# prmC (Release factor glutamine methyltransferase) in Pseudomonas aeruginosa

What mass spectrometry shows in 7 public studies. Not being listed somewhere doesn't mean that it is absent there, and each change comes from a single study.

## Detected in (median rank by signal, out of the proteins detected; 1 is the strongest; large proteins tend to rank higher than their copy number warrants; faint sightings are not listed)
  cultured cells (Pseudomonas aeruginosa with Pseudomonas phage phiKZ) [rank 1800 of 3300 (1 study)]
  cultured cells [rank 1800 of 3000 (6 studies, 1500 to 2300)]

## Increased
  Pseudomonas aeruginosa UCBPP-PA14 cells in MOPS minimal medium; nutrient-replete growth vs 48 h nitrogen starvation: 6.8x (n=4)

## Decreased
  Pseudomonas aeruginosa UCBPP-PA14 cells in MOPS minimal medium; 24 h carbon starvation (after nitrogen starvation) vs 48 h nitrogen starvation: 3.1x (n=4)